**Serine/threonine-protein kinase 3 (STK3), Bos taurus**

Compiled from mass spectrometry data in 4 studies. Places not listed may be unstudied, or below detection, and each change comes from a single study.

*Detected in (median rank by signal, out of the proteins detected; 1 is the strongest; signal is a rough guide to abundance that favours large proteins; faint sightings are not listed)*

* testis: rank 1300 of 4400 (1 study)
* granulosa cells: rank 1900 of 4100 (1 study)
* myoblasts: rank 2100 of 4800 (1 study)
* kidney: rank 2700 of 5200 (1 study)